== CD81 – CD81 molecule, Sus scrofa ==

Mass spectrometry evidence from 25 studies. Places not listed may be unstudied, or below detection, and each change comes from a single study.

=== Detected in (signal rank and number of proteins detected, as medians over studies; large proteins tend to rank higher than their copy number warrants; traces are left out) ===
* cerebral cortex; #29 of 44 (1 study)
* breast; #230 of 2200 (1 study)
* caudate nucleus; #530 of 5100 (1 study)
* pituitary gland; #660 of 6400 (1 study)
* artery; #430 of 2100 (1 study)
* jejunum (Sus scrofa domesticus with Porcine epidemic diarrhea virus); #340 of 1300 (1 study)
* glomerulus; #370 of 1400 (1 study)
* jejunum; #470 of 1300 (1 study)
* lung; #850 of 4200 (2 studies, 550 to 1100)
* liver; #860 of 3700 (2 studies, 680 to 1000)
* pancreas; #1200 of 6500 (2 studies, 660 to 1800)
* lung; #1000 of 4600 (1 study)
* lung upper lobe; #1000 of 2900 (1 study)
* skeletal muscle; #520 of 780 (1 study)
* cerebral cortex; #1300 of 4600 (1 study)
* small intestine submucosa; #680 of 1300 (1 study)
* lung lower lobe; #1100 of 3200 (1 study)
* airway leukocytes; #1100 of 2400 (1 study)
* vocal fold; #930 of 1600 (1 study)
* longissimus dorsi muscle; #1800 of 5100 (1 study)
* anterior pituitary cells; #2100 of 6400 (1 study)
* IPEC-J2 cells (Sus scrofa with Salmonella enterica); #1200 of 2100 (1 study)
* endometrium; #2000 of 5100 (1 study)
* IPEC-J2 cells; #1300 of 2000 (1 study)
* heart left ventricle; #2000 of 3500 (1 study)
* pancreatic ductal organoids; #4600 of 8300 (1 study)

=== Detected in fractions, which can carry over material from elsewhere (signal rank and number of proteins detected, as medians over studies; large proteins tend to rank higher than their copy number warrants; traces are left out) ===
* breast, decellularized extracellular matrix; #100 of 1300 (1 study)
* gastric parietal cells, tubulovesicles; #310 of 2400 (1 study)
* gastric parietal cells, stimulation-associated vesicles; #390 of 2400 (1 study)
* liver, microsomes; #400 of 1600 (1 study)

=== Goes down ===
* longissimus dorsi muscle of large-body Lijiang pigs | 6 months vs 0 months old, large-body Lijiang pigs | 3.3× (n=3)
* longissimus dorsi muscle of small-body Lijiang pigs | 6 months vs 0 months old, small-body Lijiang pigs | 3× (n=3)

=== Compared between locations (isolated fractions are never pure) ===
* gastrointestinal mucus of adult pig | jejunum vs proximal colon | 2.1× lower (n=3)